Title: Condensin-2 complex subunit kle-2 (kle-2) in Caenorhabditis elegans

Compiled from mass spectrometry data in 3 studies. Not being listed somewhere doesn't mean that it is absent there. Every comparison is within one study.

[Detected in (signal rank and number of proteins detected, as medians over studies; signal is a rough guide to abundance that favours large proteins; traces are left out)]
- young adult; #3700 of 5400 (1 study)

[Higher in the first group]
- whole Caenorhabditis elegans worms; ufd-3 mutant vs wild type: 2.8-fold (n=3)
- whole adult Caenorhabditis elegans worms fed E. coli HT115; adult day 12 vs adult day 2, both control RNAi: 1.6-fold (n=5)
- 1-day-old adult Caenorhabditis elegans sek-1 mutant worms; cisplatin (300 ug/ml, 6 h) vs untreated, in sek-1 mutants: 1.3-fold (n=4)